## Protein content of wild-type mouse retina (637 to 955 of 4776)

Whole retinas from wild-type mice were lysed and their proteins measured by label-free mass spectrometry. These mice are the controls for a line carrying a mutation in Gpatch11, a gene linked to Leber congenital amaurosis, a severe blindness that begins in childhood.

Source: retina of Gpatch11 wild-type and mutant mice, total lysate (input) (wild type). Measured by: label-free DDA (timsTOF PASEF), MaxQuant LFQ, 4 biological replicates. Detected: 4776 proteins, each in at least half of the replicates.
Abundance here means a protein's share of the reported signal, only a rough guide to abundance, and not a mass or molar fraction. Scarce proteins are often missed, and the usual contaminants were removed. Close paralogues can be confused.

| Gene | Name | Amount (ppm) | Detected in |
| --- | --- | --- | --- |
| Ndrg3 | Protein NDRG3 | 240 | 4/4 |
| Serbp1 | SERPINE1 mRNA-binding protein 1 | 240 | 4/4 |
| Immt | MICOS complex subunit Mic60 | 240 | 4/4 |
| Tagln3 | Transgelin-3 | 240 | 4/4 |
| Rpl15 | Large ribosomal subunit protein eL15 | 240 | 4/4 |
| Actr2 | Actin-related protein 2 | 240 | 4/4 |
| Epb41l3 | Band 4.1-like protein 3 | 240 | 4/4 |
| Tmx1 | Thioredoxin-related transmembrane protein 1 | 240 | 4/4 |
| Pmfbp1 | Polyamine-modulated factor 1-binding protein 1 | 240 | 4/4 |
| Arpc4 | Actin-related protein 2/3 complex subunit 4 | 240 | 4/4 |
| Aldh1a1 | Aldehyde dehydrogenase 1A1 | 240 | 4/4 |
| Ptpa | Serine/threonine-protein phosphatase 2A activator | 240 | 4/4 |
| Sfxn3 | Sideroflexin-3 | 240 | 4/4 |
| Tpt1 | Translationally-controlled tumor protein | 240 | 4/4 |
| Rgs20 | Regulator of G-protein signaling 20 | 240 | 3/4 |
| Nucks1 | Nuclear ubiquitous casein and cyclin-dependent kinase substrate 1 | 240 | 4/4 |
| Esd | S-formylglutathione hydrolase | 240 | 4/4 |
| Ndufb10 | NADH dehydrogenase [ubiquinone] 1 beta subcomplex subunit 10 | 240 | 4/4 |
| Eef1d | Elongation factor 1-delta | 230 | 4/4 |
| Cdc42 | Cell division control protein 42 homolog | 230 | 4/4 |
| Rpl34 | Large ribosomal subunit protein eL34 | 230 | 4/4 |
| Lasp1 | LIM and SH3 domain protein 1 | 230 | 4/4 |
| Arhgap1 | Rho GTPase-activating protein 1 | 230 | 4/4 |
| Cplx3 | Complexin-3 | 230 | 4/4 |
| Hnrnpdl | Heterogeneous nuclear ribonucleoprotein D-like | 230 | 4/4 |
| Cndp2 | Cytosolic non-specific dipeptidase | 230 | 4/4 |
| Blmh | Bleomycin hydrolase | 230 | 4/4 |
| Lrrc59 | Leucine-rich repeat-containing protein 59 | 230 | 4/4 |
| Slc39a10 | Zinc transporter ZIP10 | 230 | 4/4 |
| Otub1 | Ubiquitin thioesterase OTUB1 | 230 | 4/4 |
| Uqcrb | Cytochrome b-c1 complex subunit 7 | 230 | 4/4 |
| Psmb6 | Proteasome subunit beta type-6 | 230 | 4/4 |
| Rpl36 | Large ribosomal subunit protein eL36 | 230 | 4/4 |
| Erlin2 | Erlin-2 | 230 | 4/4 |
| Rpl28 | Large ribosomal subunit protein eL28 | 230 | 4/4 |
| Top2b | DNA topoisomerase 2-beta | 230 | 4/4 |
| Srsf5 | Serine/arginine-rich splicing factor 5 | 230 | 4/4 |
| Ca14 | Carbonic anhydrase 14 | 230 | 4/4 |
| Gtpbp1 | GTP-binding protein 1 | 230 | 4/4 |
| Calb1 | Calbindin | 230 | 4/4 |
| Septin11 | Septin-11 | 230 | 4/4 |
| Psma1 | Proteasome subunit alpha type-1 | 220 | 4/4 |
| Lsamp | Limbic system-associated membrane protein | 220 | 4/4 |
| Ogdh | 2-oxoglutarate dehydrogenase complex component E1 | 220 | 4/4 |
| Prkar2b | cAMP-dependent protein kinase type II-beta regulatory subunit | 220 | 4/4 |
| Ndufs2 | NADH dehydrogenase [ubiquinone] iron-sulfur protein 2, mitochondrial | 220 | 4/4 |
| Prkca | Protein kinase C alpha type | 220 | 4/4 |
| Ahi1 | Jouberin | 220 | 4/4 |
| Ebpl | Emopamil-binding protein-like | 220 | 4/4 |
| Tra2a | Transformer-2 protein homolog alpha | 220 | 4/4 |
| Puf60 | Poly(U)-binding-splicing factor PUF60 | 220 | 4/4 |
| Gnb5 | Guanine nucleotide-binding protein subunit beta-5 | 220 | 4/4 |
| Lmnb2 | Lamin-B2 | 220 | 4/4 |
| Lyar | Cell growth-regulating nucleolar protein | 220 | 4/4 |
| Rps17 | Small ribosomal subunit protein eS17 | 220 | 4/4 |
| Spr | Sepiapterin reductase | 220 | 4/4 |
| Ndufs8 | NADH dehydrogenase [ubiquinone] iron-sulfur protein 8, mitochondrial | 220 | 4/4 |
| Slc17a7 | Vesicular glutamate transporter 1 | 220 | 4/4 |
| Mecp2 | Methyl-CpG-binding protein 2 | 220 | 4/4 |
| Prkaca | cAMP-dependent protein kinase catalytic subunit alpha | 220 | 4/4 |
| Eftud2 | 116 kDa U5 small nuclear ribonucleoprotein component | 220 | 4/4 |
| Dcps | m7GpppX diphosphatase | 220 | 4/4 |
| Rprd1b | Regulation of nuclear pre-mRNA domain-containing protein 1B | 220 | 4/4 |
| Arpc1a | Actin-related protein 2/3 complex subunit 1A | 220 | 4/4 |
| Cstb | Cystatin-B | 220 | 4/4 |
| Thop1 | Thimet oligopeptidase | 220 | 4/4 |
| Hibadh | 3-hydroxyisobutyrate dehydrogenase, mitochondrial | 220 | 4/4 |
| Alg2 | Alpha-1,3/1,6-mannosyltransferase ALG2 | 220 | 4/4 |
| Pgd | 6-phosphogluconate dehydrogenase, decarboxylating | 220 | 4/4 |
| Anxa6 | Annexin A6 | 220 | 4/4 |
| Lman1 | Protein ERGIC-53 | 220 | 4/4 |
| Psmb1 | Proteasome subunit beta type-1 | 220 | 4/4 |
| Rpl3 | Large ribosomal subunit protein uL3 | 210 | 4/4 |
| Hsdl1 | Inactive hydroxysteroid dehydrogenase-like protein 1 | 210 | 4/4 |
| Zfp512b | Zinc finger protein 512B | 210 | 4/4 |
| Cenpv | Centromere protein V | 210 | 4/4 |
| Mapk1 | Mitogen-activated protein kinase 1 | 210 | 4/4 |
| Glod4 | Glyoxalase domain-containing protein 4 | 210 | 4/4 |
| Gngt1 | Guanine nucleotide-binding protein G(T) subunit gamma-T1 | 210 | 4/4 |
| Ruvbl2 | RuvB-like 2 | 210 | 4/4 |
| Mapre3 | Microtubule-associated protein RP/EB family member 3 | 210 | 4/4 |
| Psmb5 | Proteasome subunit beta type-5 | 210 | 4/4 |
| Rab1b | Ras-related protein Rab-1B | 210 | 4/4 |
| Tulp1 | Tubby-related protein 1 | 210 | 4/4 |
| Pde6d | Retinal rod rhodopsin-sensitive cGMP 3',5'-cyclic phosphodiesterase subunit delta | 210 | 4/4 |
| Sdhb | Succinate dehydrogenase [ubiquinone] iron-sulfur subunit, mitochondrial | 210 | 4/4 |
| Rpl26 | Large ribosomal subunit protein uL24 | 210 | 4/4 |
| Pfkm | ATP-dependent 6-phosphofructokinase, muscle type | 210 | 4/4 |
| Myl6 | Myosin light polypeptide 6 | 210 | 4/4 |
| Zswim8 | Zinc finger SWIM domain-containing protein 8 | 210 | 3/4 |
| Map1lc3a | Microtubule-associated protein 1 light chain 3 alpha | 210 | 4/4 |
| Rps21 | Small ribosomal subunit protein eS21 | 210 | 4/4 |
| Ndufv3 | NADH:ubiquinone oxidoreductase core subunit V3 | 210 | 4/4 |
| Nsfl1c | NSFL1 cofactor p47 | 210 | 4/4 |
| Rps12 | Small ribosomal subunit protein eS12 | 210 | 4/4 |
| Brat1 | Integrator complex assembly factor BRAT1 | 210 | 4/4 |
| Acsl6 | Long-chain-fatty-acid--CoA ligase 6 | 210 | 4/4 |
| Sf1 | Splicing factor 1 | 210 | 4/4 |
| Bin1 | Myc box-dependent-interacting protein 1 | 210 | 4/4 |
| Ruvbl1 | RuvB-like 1 | 210 | 4/4 |
| Ntm | Neurotrimin | 210 | 4/4 |
| Ttyh1 | Protein tweety homolog 1 | 210 | 4/4 |
| Syngr3 | Synaptogyrin-3 | 200 | 4/4 |
| Msi2 | RNA-binding protein Musashi homolog 2 | 200 | 4/4 |
| Slc3a2 | Amino acid transporter heavy chain SLC3A2 | 200 | 4/4 |
| Cotl1 | Coactosin-like protein | 200 | 4/4 |
| Ap3d1 | AP-3 complex subunit delta-1 | 200 | 4/4 |
| Fam98b | Protein FAM98B | 200 | 4/4 |
| Sf3a3 | Splicing factor 3A subunit 3 | 200 | 4/4 |
| Dlst | Dihydrolipoyllysine-residue succinyltransferase component of 2-oxoglutarate dehydrogenase complex, mitochondrial | 200 | 4/4 |
| Mpdu1 | Mannose-P-dolichol utilization defect 1 protein | 200 | 4/4 |
| Get3 | ATPase GET3 | 200 | 4/4 |
| Clta | Clathrin light chain A | 200 | 4/4 |
| Usp48 | Ubiquitin carboxyl-terminal hydrolase 48 | 200 | 4/4 |
| Rpl17 | Large ribosomal subunit protein uL22 | 200 | 4/4 |
| Aldh5a1 | Succinate-semialdehyde dehydrogenase, mitochondrial | 200 | 4/4 |
| Tmem35a | Novel acetylcholine receptor chaperone | 200 | 4/4 |
| Hspa12a | Heat shock 70 kDa protein 12A | 200 | 4/4 |
| Rpl8 | Large ribosomal subunit protein uL2 | 200 | 4/4 |
| Nipsnap2 | Protein NipSnap homolog 2 | 200 | 4/4 |
| Ndufs7 | NADH dehydrogenase [ubiquinone] iron-sulfur protein 7, mitochondrial | 200 | 4/4 |
| Tceal3 | Transcription elongation factor A protein-like 3 | 200 | 4/4 |
| Etfa | Electron transfer flavoprotein subunit alpha, mitochondrial | 200 | 4/4 |
| Sars1 | Serine--tRNA ligase, cytoplasmic | 200 | 4/4 |
| Snrpc | U1 small nuclear ribonucleoprotein C | 200 | 4/4 |
| Rpl38 | Large ribosomal subunit protein eL38 | 200 | 4/4 |
| Idh3g | Isocitrate dehydrogenase [NAD] subunit gamma 1, mitochondrial | 200 | 4/4 |
| Lsm4 | U6 snRNA-associated Sm-like protein LSm4 | 200 | 4/4 |
| Pafah1b3 | Platelet-activating factor acetylhydrolase IB subunit alpha1 | 200 | 4/4 |
| Rps7 | Small ribosomal subunit protein eS7 | 200 | 4/4 |
| Gstm5 | Glutathione S-transferase Mu 5 | 200 | 4/4 |
| Anxa5 | Annexin A5 | 200 | 4/4 |
| Nutf2 | Nuclear transport factor 2 | 200 | 4/4 |
| Cmtm5 | CKLF-like MARVEL transmembrane domain-containing protein 5 | 200 | 4/4 |
| Lancl2 | LanC-like protein 2 | 200 | 4/4 |
| Rbm8a | RNA-binding protein 8A | 200 | 4/4 |
| Pacsin2 | Protein kinase C and casein kinase substrate in neurons protein 2 | 190 | 4/4 |
| Septin5 | Septin-5 | 190 | 4/4 |
| Rad23b | UV excision repair protein RAD23 homolog B | 190 | 4/4 |
| Rpn1 | Dolichyl-diphosphooligosaccharide--protein glycosyltransferase subunit 1 | 190 | 4/4 |
| Ddb1 | DNA damage-binding protein 1 | 190 | 4/4 |
| Tra2b | Transformer-2 protein homolog beta | 190 | 4/4 |
| Mtatp6 | ATP synthase F(0) complex subunit a | 190 | 4/4 |
| Asrgl1 | Isoaspartyl peptidase/L-asparaginase | 190 | 4/4 |
| Reep6 | Receptor expression-enhancing protein 6 | 190 | 4/4 |
| Cmas | N-acylneuraminate cytidylyltransferase | 190 | 4/4 |
| Atp8 | ATP synthase protein 8 | 190 | 4/4 |
| Cyfip2 | Cytoplasmic FMR1-interacting protein 2 | 190 | 4/4 |
| Arpc3 | Actin-related protein 2/3 complex subunit 3 | 190 | 4/4 |
| Fam171b | Protein FAM171B | 190 | 4/4 |
| Rap1gds1 | Rap1 GTPase-GDP dissociation stimulator 1 | 190 | 4/4 |
| Fkbp2 | Peptidyl-prolyl cis-trans isomerase FKBP2 | 190 | 4/4 |
| Rnps1 | RNA-binding protein with serine-rich domain 1 | 190 | 4/4 |
| Gucy2e | Retinal guanylyl cyclase 1 | 190 | 4/4 |
| Necap1 | Adaptin ear-binding coat-associated protein 1 | 190 | 4/4 |
| Msn | Moesin | 190 | 4/4 |
| Rufy3 | RUN and FYVE domain containing 3 | 190 | 4/4 |
| Fbll1 | RNA 2'-O-methyltransferase FBLL1 | 190 | 4/4 |
| Cbx1 | Chromobox protein homolog 1 | 190 | 4/4 |
| Synj1 | Synaptojanin-1 | 190 | 4/4 |
| RTRAF | RNA transcription, translation and transport factor protein | 190 | 4/4 |
| Pfkp | ATP-dependent 6-phosphofructokinase, platelet type | 190 | 4/4 |
| Ddx6 | Probable ATP-dependent RNA helicase DDX6 | 190 | 4/4 |
| Psmb2 | Proteasome subunit beta type-2 | 190 | 4/4 |
| Aco1 | Cytoplasmic aconitate hydratase | 190 | 4/4 |
| Prxl2a | Peroxiredoxin-like 2A | 190 | 4/4 |
| Kif5b | Kinesin-1 heavy chain | 190 | 4/4 |
| Aipl1 | Aryl-hydrocarbon-interacting protein-like 1 | 190 | 4/4 |
| Rps11 | Small ribosomal subunit protein uS17 | 190 | 4/4 |
| Dbn1 | Drebrin | 190 | 4/4 |
| Pfdn2 | Prefoldin subunit 2 | 180 | 4/4 |
| Dlg2 | Disks large homolog 2 | 180 | 4/4 |
| Dhx15 | ATP-dependent RNA helicase DHX15 | 180 | 4/4 |
| Dync1li1 | Cytoplasmic dynein 1 light intermediate chain 1 | 180 | 4/4 |
| Idh2 | Isocitrate dehydrogenase [NADP], mitochondrial | 180 | 4/4 |
| Gtf2i | General transcription factor II-I | 180 | 4/4 |
| Pafah1b1 | Platelet-activating factor acetylhydrolase IB subunit beta | 180 | 4/4 |
| Rpn2 | Dolichyl-diphosphooligosaccharide--protein glycosyltransferase subunit 2 | 180 | 4/4 |
| Ndufb11 | NADH dehydrogenase [ubiquinone] 1 beta subcomplex subunit 11, mitochondrial | 180 | 4/4 |
| Naxe | NAD(P)H-hydrate epimerase | 180 | 4/4 |
| Erp29 | Endoplasmic reticulum resident protein 29 | 180 | 4/4 |
| Ahcyl1 | S-adenosylhomocysteine hydrolase-like protein 1 | 180 | 4/4 |
| Tfg | PB1 domain-containing protein | 180 | 4/4 |
| Rpl30 | Large ribosomal subunit protein eL30 | 180 | 4/4 |
| Suclg1 | Succinate--CoA ligase [ADP/GDP-forming] subunit alpha, mitochondrial | 180 | 4/4 |
| Top1 | DNA topoisomerase 1 | 180 | 4/4 |
| Tlcd3b | Ceramide synthase | 180 | 4/4 |
| Xpo1 | Exportin-1 | 180 | 4/4 |
| Dnajc6 | Auxilin | 180 | 4/4 |
| Rpl9 | Large ribosomal subunit protein uL6 | 180 | 4/4 |
| Pea15 | Astrocytic phosphoprotein PEA-15 | 180 | 4/4 |
| Bpnt1 | 3'(2'),5'-bisphosphate nucleotidase 1 | 180 | 4/4 |
| Ctnnb1 | Catenin beta-1 | 180 | 4/4 |
| Snrpa1 | U2 small nuclear ribonucleoprotein A' | 180 | 4/4 |
| Rps5 | Small ribosomal subunit protein uS7 | 180 | 4/4 |
| Pycr3 | Pyrroline-5-carboxylate reductase 3 | 180 | 4/4 |
| Fkbp8 | Peptidyl-prolyl cis-trans isomerase FKBP8 | 180 | 4/4 |
| Uba2 | SUMO-activating enzyme subunit 2 | 180 | 4/4 |
| Actr3 | Actin-related protein 3 | 180 | 4/4 |
| Gfap | Glial fibrillary acidic protein | 180 | 4/4 |
| Crx | Cone-rod homeobox protein | 180 | 4/4 |
| Rab3c | Ras-related protein Rab-3C | 180 | 4/4 |
| Src | Proto-oncogene tyrosine-protein kinase Src | 180 | 4/4 |
| Slc6a9 | Sodium- and chloride-dependent glycine transporter 1 | 180 | 4/4 |
| Synm | Synemin | 180 | 4/4 |
| Gnaz | Guanine nucleotide-binding protein G(z) subunit alpha | 180 | 4/4 |
| Atp5if1 | ATPase inhibitor, mitochondrial | 180 | 4/4 |
| Ndufa9 | NADH dehydrogenase [ubiquinone] 1 alpha subcomplex subunit 9, mitochondrial | 180 | 4/4 |
| Apoo | MICOS complex subunit Mic26 | 180 | 4/4 |
| Dctn1 | Dynactin subunit 1 | 180 | 4/4 |
| Pnp | Purine nucleoside phosphorylase | 180 | 4/4 |
| Myh10 | Myosin-10 | 180 | 4/4 |
| Lsm8 | U6 snRNA-associated Sm-like protein LSm8 | 180 | 4/4 |
| Atp6v1c1 | V-type proton ATPase subunit C 1 | 180 | 4/4 |
| Cnga1 | Cyclic nucleotide-gated channel alpha-1 | 180 | 4/4 |
| Gtf3c1 | General transcription factor 3C polypeptide 1 | 170 | 4/4 |
| Sec13 | Protein SEC13 homolog | 170 | 4/4 |
| Rab5c | Ras-related protein Rab-5C | 170 | 4/4 |
| Gap43 | Neuromodulin | 170 | 4/4 |
| Hdac2 | Histone deacetylase 2 | 170 | 4/4 |
| Ppp1ca | Serine/threonine-protein phosphatase PP1-alpha catalytic subunit | 170 | 4/4 |
| Tnr | Tenascin-R | 170 | 4/4 |
| Znf385a | Zinc finger protein 385A | 170 | 4/4 |
| Tmx2 | Thioredoxin-related transmembrane protein 2 | 170 | 4/4 |
| Lta4h | Leukotriene A-4 hydrolase | 170 | 4/4 |
| Dars1 | Aspartate--tRNA ligase, cytoplasmic | 170 | 4/4 |
| Pitpnm1 | Membrane-associated phosphatidylinositol transfer protein 1 | 170 | 4/4 |
| Sae1 | SUMO-activating enzyme subunit 1 | 170 | 4/4 |
| Ubqln2 | Ubiquilin-2 | 170 | 4/4 |
| Septin6 | Septin-6 | 170 | 4/4 |
| Vac14 | Protein VAC14 homolog | 170 | 4/4 |
| Smim40 | Small integral membrane protein 40 | 170 | 4/4 |
| Tppp3 | Tubulin polymerization-promoting protein family member 3 | 170 | 4/4 |
| Ppme1 | Protein phosphatase methylesterase 1 | 170 | 4/4 |
| Wars1 | Tryptophan--tRNA ligase, cytoplasmic | 170 | 4/4 |
| Sf3b1 | Splicing factor 3B subunit 1 | 170 | 4/4 |
| Usp5 | Ubiquitin carboxyl-terminal hydrolase 5 | 170 | 4/4 |
| Ppp1cc | Serine/threonine-protein phosphatase PP1-gamma catalytic subunit | 170 | 4/4 |
| Sf3a1 | Splicing factor 3A subunit 1 | 170 | 4/4 |
| Ralb | Ras-related protein Ral-B | 170 | 4/4 |
| Psma2 | Proteasome subunit alpha type-2 | 170 | 4/4 |
| Psmd3 | 26S proteasome non-ATPase regulatory subunit 3 | 170 | 4/4 |
| Atp6ap1 | V-type proton ATPase subunit S1 | 170 | 4/4 |
| Eif2s1 | Eukaryotic translation initiation factor 2 subunit 1 | 170 | 4/4 |
| Atp6v1f | V-type proton ATPase subunit F | 170 | 4/4 |
| Tpm1 | Tropomyosin 1, alpha | 170 | 4/4 |
| Mtch2 | Mitochondrial carrier homolog 2 | 170 | 4/4 |
| Hmgn5 | High mobility group nucleosome-binding domain-containing protein 5 | 170 | 4/4 |
| Ybx1 | Y-box-binding protein 1 | 170 | 4/4 |
| Psmc3 | 26S proteasome regulatory subunit 6A | 170 | 4/4 |
| Gls | Glutaminase kidney isoform, mitochondrial | 170 | 4/4 |
| Ndufv1 | NADH dehydrogenase [ubiquinone] flavoprotein 1, mitochondrial | 170 | 4/4 |
| Lin7c | Protein lin-7 homolog C | 170 | 4/4 |
| Tnpo1 | Transportin-1 | 170 | 4/4 |
| Arf5 | ADP-ribosylation factor 5 | 170 | 4/4 |
| Csnk2a1 | Casein kinase II subunit alpha | 170 | 4/4 |
| Psmd2 | 26S proteasome non-ATPase regulatory subunit 2 | 160 | 4/4 |
| Lsm6 | U6 snRNA-associated Sm-like protein LSm6 | 160 | 4/4 |
| Tmed9 | Transmembrane emp24 domain-containing protein 9 | 160 | 4/4 |
| Fbl | rRNA 2'-O-methyltransferase fibrillarin | 160 | 4/4 |
| Dnaja2 | DnaJ homolog subfamily A member 2 | 160 | 4/4 |
| Mpc1 | Mitochondrial pyruvate carrier 1 | 160 | 4/4 |
| Ppp1r7 | Protein phosphatase 1 regulatory subunit 7 | 160 | 4/4 |
| Rbbp9 | Serine hydrolase RBBP9 | 160 | 4/4 |
| Bzw2 | eIF5-mimic protein 1 | 160 | 4/4 |
| Mtpn | Myotrophin | 160 | 4/4 |
| Sfxn5 | Sideroflexin-5 | 160 | 4/4 |
| Sf3b6 | Splicing factor 3B subunit 6 | 160 | 4/4 |
| Ass1 | Argininosuccinate synthase | 160 | 4/4 |
| Sfxn1 | Sideroflexin-1 | 160 | 4/4 |
| Ndufb9 | NADH dehydrogenase [ubiquinone] 1 beta subcomplex subunit 9 | 160 | 4/4 |
| Mtch1 | Mitochondrial carrier homolog 1 | 160 | 4/4 |
| Ogdhl | 2-oxoglutarate dehydrogenase-like, mitochondrial | 160 | 4/4 |
| Psmd14 | 26S proteasome non-ATPase regulatory subunit 14 | 160 | 4/4 |
| Tomm70 | Mitochondrial import receptor subunit TOM70 | 160 | 4/4 |
| Rab4a | Ras-related protein Rab-4A | 160 | 4/4 |
| Hpca | Neuron-specific calcium-binding protein hippocalcin | 160 | 4/4 |
| Aldh2 | Aldehyde dehydrogenase, mitochondrial | 160 | 4/4 |
| Ank2 | Ankyrin-2 | 160 | 4/4 |
| Sf3b2 | Splicing factor 3B subunit 2 | 160 | 4/4 |
| Echs1 | Enoyl-CoA hydratase, mitochondrial | 160 | 4/4 |
| Osbpl8 | Oxysterol-binding protein-related protein 8 | 160 | 4/4 |
| Btbd8 | BTB/POZ domain-containing protein 8 | 160 | 4/4 |
| Eloc | Elongin-C | 160 | 4/4 |
| Ppig | Peptidyl-prolyl cis-trans isomerase G | 160 | 4/4 |
| Ndufb6 | NADH dehydrogenase [ubiquinone] 1 beta subcomplex subunit 6 | 160 | 4/4 |
| Mapk3 | Mitogen-activated protein kinase 3 | 160 | 4/4 |
| Pak2 | Serine/threonine-protein kinase PAK 2 | 160 | 4/4 |
| Dnm1l | Dynamin-1-like protein | 160 | 4/4 |
| Cse1l | Exportin-2 | 160 | 4/4 |
| Myo6 | Unconventional myosin-VI | 160 | 4/4 |
| Psmd11 | 26S proteasome non-ATPase regulatory subunit 11 | 160 | 4/4 |
| Gorasp2 | Golgi reassembly-stacking protein 2 | 160 | 4/4 |
| Uqcrq | Cytochrome b-c1 complex subunit 8 | 160 | 4/4 |
| Palm | Paralemmin-1 | 160 | 4/4 |
| mt-Nd2 | NADH-ubiquinone oxidoreductase chain 2 | 160 | 4/4 |
| Cdc37 | Hsp90 co-chaperone Cdc37 | 160 | 4/4 |
| Cul3 | Cullin-3 | 150 | 4/4 |
| Cyrib | CYFIP-related Rac1 interactor B | 150 | 4/4 |
| Ndufb3 | NADH dehydrogenase [ubiquinone] 1 beta subcomplex subunit 3 | 150 | 4/4 |
| Ndufa12 | NADH dehydrogenase [ubiquinone] 1 alpha subcomplex subunit 12 | 150 | 4/4 |
| Phyhipl | Phytanoyl-CoA hydroxylase-interacting protein-like | 150 | 4/4 |
| Cd47 | Leukocyte surface antigen CD47 | 150 | 4/4 |
| Ybx3 | Y-box-binding protein 3 | 150 | 4/4 |
| Marcksl1 | MARCKS-related protein | 150 | 4/4 |
| Kras | GTPase KRas | 150 | 4/4 |
| Arpc2 | Actin-related protein 2/3 complex subunit 2 | 150 | 4/4 |
| Acadvl | Very long-chain specific acyl-CoA dehydrogenase, mitochondrial | 150 | 4/4 |
| Snrnp200 | U5 small nuclear ribonucleoprotein 200 kDa helicase | 150 | 4/4 |
| Crk | Adapter molecule crk | 150 | 4/4 |
| Yars | Tyrosine--tRNA ligase | 150 | 4/4 |
| Myl12b/Myl9 | Myosin regulatory light chain 12B | 150 | 4/4 |
| Dhdh | Trans-1,2-dihydrobenzene-1,2-diol dehydrogenase | 150 | 4/4 |
| Vps26b | Vacuolar protein sorting-associated protein 26B | 150 | 4/4 |
| Cops4 | COP9 signalosome complex subunit 4 | 150 | 4/4 |
| Ndufa10 | NADH dehydrogenase [ubiquinone] 1 alpha subcomplex subunit 10, mitochondrial | 150 | 4/4 |
| Txnl1 | Thioredoxin-like protein 1 | 150 | 4/4 |
| Ctbp1 | C-terminal-binding protein 1 | 150 | 4/4 |
| Tsnax | Translin-associated protein X | 150 | 4/4 |